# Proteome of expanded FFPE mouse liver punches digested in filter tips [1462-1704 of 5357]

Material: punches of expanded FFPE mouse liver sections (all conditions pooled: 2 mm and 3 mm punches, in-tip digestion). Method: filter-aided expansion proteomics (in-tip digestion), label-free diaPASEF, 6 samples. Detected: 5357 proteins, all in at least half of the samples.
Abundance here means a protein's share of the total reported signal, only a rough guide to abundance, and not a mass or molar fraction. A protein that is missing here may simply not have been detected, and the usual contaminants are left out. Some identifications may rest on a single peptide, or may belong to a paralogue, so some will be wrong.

| gene name | name | share (ppm) |
| --- | --- | --- |
| Pex16 | Peroxisomal membrane protein PEX16 | 98 |
| Mybbp1a | Myb-binding protein 1A | 98 |
| Pgp | Glycerol-3-phosphate phosphatase | 98 |
| Emc3 | ER membrane protein complex subunit 3 | 98 |
| Dhx15 | ATP-dependent RNA helicase DHX15 | 98 |
| Rab1b | Ras-related protein Rab-1B | 98 |
| H2aj | Histone H2A.J | 98 |
| Eif3f | Eukaryotic translation initiation factor 3 subunit F | 98 |
| Col1a1 | Collagen alpha-1(I) chain | 98 |
| Axl | Tyrosine-protein kinase receptor UFO | 98 |
| Nop16 | Nucleolar protein 16 | 98 |
| Cnot1 | CCR4-NOT transcription complex subunit 1 | 97 |
| Ipo4 | Importin-4 | 97 |
| Ndufs4 | NADH dehydrogenase [ubiquinone] iron-sulfur protein 4, mitochondrial | 97 |
| Parl | Presenilin-associated rhomboid-like protein, mitochondrial | 97 |
| Itih1 | Inter-alpha-trypsin inhibitor heavy chain H1 | 97 |
| Dctn2 | Dynactin subunit 2 | 97 |
| Rpl22 | Large ribosomal subunit protein eL22 | 97 |
| Hnrnpul2 | Heterogeneous nuclear ribonucleoprotein U-like protein 2 | 97 |
| Nckap1 | Nck-associated protein 1 | 97 |
| Srp54 | Signal recognition particle subunit SRP54 | 97 |
| Arl1 | ADP-ribosylation factor-like protein 1 | 97 |
| Lsm8 | U6 snRNA-associated Sm-like protein LSm8 | 97 |
| Thrsp | Thyroid hormone-inducible hepatic protein | 97 |
| Fastkd5 | FAST kinase domain-containing protein 5, mitochondrial | 97 |
| Ptpn11 | Tyrosine-protein phosphatase non-receptor type 11 | 97 |
| Mtnd5 | NADH-ubiquinone oxidoreductase chain 5 | 96 |
| Arsb | Arylsulfatase B | 96 |
| Eif2b4 | Translation initiation factor eIF2B subunit delta | 96 |
| Ehd4 | EH domain-containing protein 4 | 96 |
| U2af1 | Splicing factor U2AF 35 kDa subunit | 96 |
| Pafah1b1 | Platelet-activating factor acetylhydrolase IB subunit beta | 96 |
| Cyp51a1 | Lanosterol 14-alpha demethylase | 96 |
| Caprin1 | Caprin-1 | 96 |
| Ptpn6 | Tyrosine-protein phosphatase non-receptor type 6 | 96 |
| Vkorc1l1 | Vitamin K epoxide reductase complex subunit 1-like protein 1 | 96 |
| Rab6a | Ras-related protein Rab-6A | 96 |
| Rtp3 | Receptor-transporting protein 3 | 96 |
| Ppcs | Phosphopantothenate--cysteine ligase | 95 |
| Cd81 | CD81 antigen | 95 |
| Dync1i2 | Cytoplasmic dynein 1 intermediate chain 2 | 95 |
| Rtn4ip1 | NAD(P)H oxidoreductase RTN4IP1, mitochondrial | 95 |
| Sntb1 | Beta-1-syntrophin | 95 |
| Nags | N-acetylglutamate synthase, mitochondrial | 95 |
| Huwe1 | E3 ubiquitin-protein ligase HUWE1 | 95 |
| Ap4e1 | AP-4 complex subunit epsilon-1 | 95 |
| Hdhd2 | Haloacid dehalogenase-like hydrolase domain-containing protein 2 | 95 |
| Nubpl | Iron-sulfur cluster transfer protein NUBPL | 95 |
| Tor1aip2 | Torsin-1A-interacting protein 2 | 95 |
| Abca6 | ATP-binding cassette sub-family A member 6 | 94 |
| Tinagl1 | Tubulointerstitial nephritis antigen-like | 94 |
| Nfia | Nuclear factor 1 A-type | 94 |
| Tmbim6 | Bax inhibitor 1 | 94 |
| Ptbp3 | Polypyrimidine tract-binding protein 3 | 94 |
| Myo18a | Unconventional myosin-XVIIIa | 94 |
| Lamp1 | Lysosome-associated membrane glycoprotein 1 | 94 |
| H2az1 | Histone H2A.Z | 94 |
| Ap2a1 | AP-2 complex subunit alpha-1 | 94 |
| Nceh1 | Neutral cholesterol ester hydrolase 1 | 94 |
| Mavs | Mitochondrial antiviral-signaling protein | 94 |
| Prpf8 | Pre-mRNA-processing-splicing factor 8 | 94 |
| Skic8 | Superkiller complex protein 8 | 94 |
| Sigmar1 | Sigma non-opioid intracellular receptor 1 | 93 |
| Rbm47 | RNA-binding protein 47 | 93 |
| Dynll2 | Dynein light chain 2, cytoplasmic | 93 |
| Taco1 | Translational activator of cytochrome c oxidase 1 | 93 |
| Pfkm | ATP-dependent 6-phosphofructokinase, muscle type | 93 |
| Etnppl | Ethanolamine-phosphate phospho-lyase | 93 |
| Cap1 | Adenylyl cyclase-associated protein 1 | 93 |
| Cmas | N-acylneuraminate cytidylyltransferase | 93 |
| Slc22a27 | Solute carrier family 22 member 27 | 93 |
| Pias2 | E3 SUMO-protein ligase PIAS2 | 93 |
| Ddx17 | Probable ATP-dependent RNA helicase DDX17 | 93 |
| Cfh | Complement factor H | 93 |
| Ndufv3 | NADH dehydrogenase [ubiquinone] flavoprotein 3, mitochondrial | 92 |
| Idh3g | Isocitrate dehydrogenase [NAD] subunit gamma 1, mitochondrial | 92 |
| Nsf | Vesicle-fusing ATPase | 92 |
| Rest | RE1-silencing transcription factor | 92 |
| Drg2 | Developmentally-regulated GTP-binding protein 2 | 92 |
| Iqsec1 | IQ motif and SEC7 domain-containing protein 1 | 92 |
| Pex6 | Peroxisomal ATPase PEX6 | 92 |
| Rmdn3 | Regulator of microtubule dynamics protein 3 | 92 |
| Tagln2 | Transgelin-2 | 92 |
| Arf6 | ADP-ribosylation factor 6 | 92 |
| Ppp2ca | Serine/threonine-protein phosphatase 2A catalytic subunit alpha isoform | 92 |
| Eif3d | Eukaryotic translation initiation factor 3 subunit D | 92 |
| Ndufs5 | NADH dehydrogenase [ubiquinone] iron-sulfur protein 5 | 91 |
| Arfgap2 | ADP-ribosylation factor GTPase-activating protein 2 | 91 |
| Smarcd2 | SWI/SNF-related matrix-associated actin-dependent regulator of chromatin subfamily D member 2 | 91 |
| Ppp1r7 | Protein phosphatase 1 regulatory subunit 7 | 91 |
| Snap23 | Synaptosomal-associated protein 23 | 91 |
| Tsg101 | Tumor susceptibility gene 101 protein | 91 |
| Ppid | Peptidyl-prolyl cis-trans isomerase D | 91 |
| Rbp4 | Retinol-binding protein 4 | 91 |
| Ugt3a1 | UDP-glucuronosyltransferase 3A1 | 91 |
| Tmem177 | Transmembrane protein 177 | 91 |
| Amy2a5 | Pancreatic alpha-amylase 2a5 | 91 |
| Adpgk | ADP-dependent glucokinase | 91 |
| Prkdc | DNA-dependent protein kinase catalytic subunit | 91 |
| Srsf7 | Serine/arginine-rich splicing factor 7 | 91 |
| Ppp1cb | Serine/threonine-protein phosphatase PP1-beta catalytic subunit | 90 |
| Phyhd1 | Phytanoyl-CoA dioxygenase domain-containing protein 1 | 90 |
| Set | Protein SET | 90 |
| Snx29 | Sorting nexin-29 | 90 |
| Gnas | Guanine nucleotide-binding protein G(s) subunit alpha isoforms short | 90 |
| Erc1 | ELKS/Rab6-interacting/CAST family member 1 | 90 |
| Sphk2 | Sphingosine kinase 2 | 90 |
| Ube2v2 | Ubiquitin-conjugating enzyme E2 variant 2 | 90 |
| Irgm1 | Immunity-related GTPase family M protein 1 | 90 |
| Plxnb2 | Plexin-B2 | 90 |
| Xxylt1 | Xyloside xylosyltransferase 1 | 90 |
| Gpd1l | Glycerol-3-phosphate dehydrogenase 1-like protein | 90 |
| Pacsin2 | Protein kinase C and casein kinase substrate in neurons protein 2 | 90 |
| Dtx3l | E3 ubiquitin-protein ligase DTX3L | 89 |
| Cyfip1 | Cytoplasmic FMR1-interacting protein 1 | 89 |
| Paip1 | Polyadenylate-binding protein-interacting protein 1 | 89 |
| Myl1 | Myosin light chain 1/3, skeletal muscle isoform | 89 |
| Usp15 | Ubiquitin carboxyl-terminal hydrolase 15 | 89 |
| Npepps | Puromycin-sensitive aminopeptidase | 89 |
| Nln | Neurolysin, mitochondrial | 89 |
| Yipf5 | Protein YIPF5 | 89 |
| Aars2 | Alanine--tRNA ligase, mitochondrial | 89 |
| Lmf2 | Lipase maturation factor 2 | 89 |
| Htatip2 | Protein HTATIP2 | 89 |
| Col18a1 | Collagen alpha-1(XVIII) chain | 89 |
| Mrps5 | Small ribosomal subunit protein uS5m | 89 |
| Pmvk | Phosphomevalonate kinase | 88 |
| Eif4a3 | Eukaryotic initiation factor 4A-III | 88 |
| Jup | Junction plakoglobin | 88 |
| Cpq | Carboxypeptidase Q | 88 |
| Srrt | Serrate RNA effector molecule homolog | 88 |
| Hectd1 | E3 ubiquitin-protein ligase HECTD1 | 88 |
| Sult1b1 | Sulfotransferase 1B1 | 88 |
| Fau | Ubiquitin-like FUBI-ribosomal protein eS30 fusion protein | 88 |
| Ckap5 | Cytoskeleton-associated protein 5 | 88 |
| Prpf31 | U4/U6 small nuclear ribonucleoprotein Prp31 | 88 |
| Slirp | SRA stem-loop-interacting RNA-binding protein, mitochondrial | 88 |
| H2-Q10 | H-2 class I histocompatibility antigen, Q10 alpha chain | 88 |
| Smarcc2 | SWI/SNF complex subunit SMARCC2 | 88 |
| Ttll12 | Tubulin--tyrosine ligase-like protein 12 | 88 |
| Crip2 | Cysteine-rich protein 2 | 88 |
| Hdhd5 | Haloacid dehalogenase-like hydrolase domain-containing 5 | 88 |
| Alcam | CD166 antigen | 87 |
| Pex11a | Peroxisomal membrane protein 11A | 87 |
| Cyp20a1 | Cytochrome P450 20A1 | 87 |
| Agfg1 | Arf-GAP domain and FG repeat-containing protein 1 | 87 |
| Prkag1 | 5'-AMP-activated protein kinase subunit gamma-1 | 87 |
| Krtcap2 | Dolichyl-diphosphooligosaccharide--protein glycosyltransferase subunit KCP2 | 87 |
| Rpl29 | Large ribosomal subunit protein eL29 | 87 |
| Cpped1 | Serine/threonine-protein phosphatase CPPED1 | 87 |
| Ecm1 | Extracellular matrix protein 1 | 87 |
| Dcaf11 | DDB1- and CUL4-associated factor 11 | 87 |
| Tysnd1 | Peroxisomal leader peptide-processing protease | 87 |
| Fahd1 | Oxaloacetate tautomerase FAHD1, mitochondrial | 87 |
| Mrpl45 | Large ribosomal subunit protein mL45 | 87 |
| Creg1 | Protein CREG1 | 87 |
| Cops3 | COP9 signalosome complex subunit 3 | 87 |
| Gsn | Gelsolin | 87 |
| Chchd2 | Coiled-coil-helix-coiled-coil-helix domain-containing protein 2 | 86 |
| Timm29 | Mitochondrial import inner membrane translocase subunit Tim29 | 86 |
| Mtfp1 | Mitochondrial fission process protein 1 | 86 |
| Mtif2 | Translation initiation factor IF-2, mitochondrial | 86 |
| Psmb10 | Proteasome subunit beta type-10 | 86 |
| Tsn | Translin | 86 |
| Ero1b | ERO1-like protein beta | 86 |
| Mrc1 | Macrophage mannose receptor 1 | 86 |
| Txndc12 | Thioredoxin domain-containing protein 12 | 86 |
| Usp14 | Ubiquitin carboxyl-terminal hydrolase 14 | 86 |
| Derl1 | Derlin-1 | 86 |
| Serpinb6 | Serpin B6 | 86 |
| Map4 | Microtubule-associated protein 4 | 86 |
| Cdk4 | Cyclin-dependent kinase 4 | 86 |
| Drg1 | Developmentally-regulated GTP-binding protein 1 | 86 |
| Dcps | m7GpppX diphosphatase | 86 |
| Slc25a16 | Solute carrier family 25 member 16 | 86 |
| Uchl3 | Ubiquitin carboxyl-terminal hydrolase isozyme L3 | 86 |
| Prxl2a | Peroxiredoxin-like 2A | 86 |
| Ccar1 | Cell division cycle and apoptosis regulator protein 1 | 85 |
| Cyp3a25 | Cytochrome P450 3A25 | 85 |
| Fkbp5 | Peptidyl-prolyl cis-trans isomerase FKBP5 | 85 |
| Mfn2 | Mitofusin-2 | 85 |
| Eftud2 | 116 kDa U5 small nuclear ribonucleoprotein component | 85 |
| Cul1 | Cullin-1 | 85 |
| Timm23 | Mitochondrial import inner membrane translocase subunit Tim23 | 85 |
| Lrrc47 | Leucine-rich repeat-containing protein 47 | 85 |
| Ca1 | Carbonic anhydrase 1 | 85 |
| Col5a2 | Collagen alpha-2(V) chain | 85 |
| Nop58 | Nucleolar protein 58 | 85 |
| Cyp4a14 | Cytochrome P450 4A14 | 85 |
| Ipo7 | Importin-7 | 85 |
| Sugct | Succinyl-CoA:glutarate CoA-transferase | 85 |
| Nek9 | Serine/threonine-protein kinase Nek9 | 85 |
| Cp | Ceruloplasmin | 84 |
| Mrps35 | Small ribosomal subunit protein mS35 | 84 |
| Atp6v0a2 | V-type proton ATPase 116 kDa subunit a 2 | 84 |
| Scfd1 | Sec1 family domain-containing protein 1 | 84 |
| Macrod1 | ADP-ribose glycohydrolase MACROD1 | 84 |
| Nedd4 | E3 ubiquitin-protein ligase NEDD4 | 84 |
| Cops4 | COP9 signalosome complex subunit 4 | 84 |
| Acot4 | Peroxisomal succinyl-coenzyme A thioesterase | 84 |
| Mrps34 | Small ribosomal subunit protein mS34 | 84 |
| Rab9a | Ras-related protein Rab-9A | 84 |
| Eif4h | Eukaryotic translation initiation factor 4H | 84 |
| Nudt5 | ADP-sugar pyrophosphatase | 84 |
| Efhd2 | EF-hand domain-containing protein D2 | 83 |
| Cstb | Cystatin-B | 83 |
| Pla2g15 | Lysosomal phospholipase A and acyltransferase | 83 |
| Dusp3 | Dual specificity protein phosphatase 3 | 83 |
| Elavl1 | ELAV-like protein 1 | 83 |
| Sh3bgrl | Adapter Sh3bgrl | 83 |
| Rhot1 | Mitochondrial Rho GTPase 1 | 83 |
| Bckdhb | 2-oxoisovalerate dehydrogenase subunit beta, mitochondrial | 83 |
| Smc1a | Structural maintenance of chromosomes protein 1A | 83 |
| Snx9 | Sorting nexin-9 | 83 |
| Ptgs1 | Prostaglandin G/H synthase 1 | 83 |
| Blmh | Bleomycin hydrolase | 83 |
| Arglu1 | Arginine and glutamate-rich protein 1 | 83 |
| Mrps9 | Small ribosomal subunit protein uS9m | 83 |
| Snrpb | Small nuclear ribonucleoprotein-associated protein B | 83 |
| Agpat3 | 1-acyl-sn-glycerol-3-phosphate acyltransferase gamma | 83 |
| Pdcd6 | Programmed cell death protein 6 | 83 |
| Capn1 | Calpain-1 catalytic subunit | 83 |
| Mmgt1 | ER membrane protein complex subunit 5 | 83 |
| Sorbs1 | Sorbin and SH3 domain-containing protein 1 | 82 |
| Golga5 | Golgin subfamily A member 5 | 82 |
| Mrps25 | Small ribosomal subunit protein mS25 | 82 |
| Ube3a | Ubiquitin-protein ligase E3A | 82 |
| Ruvbl2 | RuvB-like 2 | 82 |
| Psap | Prosaposin | 82 |
| Ehd1 | EH domain-containing protein 1 | 82 |
| Mtch1 | Mitochondrial carrier homolog 1 | 82 |
| Ctsc | Dipeptidyl peptidase 1 | 82 |
| Mlec | Malectin | 82 |
| Ighg2b | Immunoglobulin heavy constant gamma 2B | 82 |
| Acot2 | Acyl-coenzyme A thioesterase 2, mitochondrial | 82 |
| Grn | Progranulin | 82 |
| Rab32 | Ras-related protein Rab-32 | 82 |
| Dkc1 | H/ACA ribonucleoprotein complex subunit DKC1 | 82 |
| Mtpn | Myotrophin | 82 |
| Naa15 | N-alpha-acetyltransferase 15, NatA auxiliary subunit | 81 |
| Cad | Multifunctional protein CAD | 81 |
| Tpp1 | Tripeptidyl-peptidase 1 | 81 |
| Rhot2 | Mitochondrial Rho GTPase 2 | 81 |